TBCE – tubulin folding cofactor E, Equus caballus

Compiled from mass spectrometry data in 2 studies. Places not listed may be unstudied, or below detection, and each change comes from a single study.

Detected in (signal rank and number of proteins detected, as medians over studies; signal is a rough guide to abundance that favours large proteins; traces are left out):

right atrium; rank 2100 of 3900 (2 studies, 1400 to 2700)
left atrium; rank 2400 of 3800 (2 studies, 2100 to 2700)
right ventricle; rank 2700 of 4600 (1 study)
left ventricle; rank 2700 of 4500 (1 study)